# Mus musculus Timd4 (T-cell immunoglobulin and mucin domain-containing protein 4) [Q6U7R4]

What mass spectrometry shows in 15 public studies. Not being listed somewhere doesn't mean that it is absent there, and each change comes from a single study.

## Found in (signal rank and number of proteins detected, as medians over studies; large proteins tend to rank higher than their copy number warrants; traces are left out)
• peritoneal macrophages [no. 710 of 6800 (1 study)]
• splenic red pulp macrophages [no. 2100 of 6400 (1 study)]
• liver-recruited macrophages [no. 1900 of 4600 (1 study)]
• peritoneal mast cells [no. 2100 of 4700 (1 study)]
• MutuDC cells [no. 2600 of 5200 (1 study)]
• peritoneal exudate cells [no. 2600 of 4700 (1 study)]
• spleen [no. 3900 of 8500 (4 studies, 3000 to 5100)]
• liver [no. 4500 of 8600 (3 studies, 4100 to 5800)]

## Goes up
• liver of male C57BL/6 mice; NPLC0393 vs no NPLC0393, both with CCl4: 1.4× (n=3)
• MutuDC dendritic cell line from mouse; CpG vs mock: 3.1× (n=3)
• MutuDC dendritic cell line from mouse; bafilomycin A1 vs mock: 2.6× (n=3)
• spleen of C57BL/6J mice; 4 weeks vs 1 week of age: 2.6× (n=10)

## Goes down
• liver of mice fed a choline-deficient, L-amino acid-defined, high-fat diet; CGI-58 ASO vs control ASO, both on CDAHFD: 1.7× (n=6)
• liver of male C57BL/6 mice; CCl4 vs olive oil control: 1.5× (n=3)
• livers of adult female mice after 24 h fasting; hepatocyte Tsc1 knockout with RagA GTP vs wild type: 2.5× (n=4)
• cytoplasmic fraction of livers from 3-month-old C57BL/6 mice; hepatocyte-specific Atg7 knockout vs control: 20×
• cytoplasmic fraction of livers from 3-month-old C57BL/6 mice; hepatocyte Atg7 knockout with p62 S351A vs control: 20×

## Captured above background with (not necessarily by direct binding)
• streptavidin pull-downs from mouse MuTuDC dendritic cells expressing TurboID-IRAP; biotin added vs no biotin, after yeast cell uptake: quantified only in with biotin (n=4)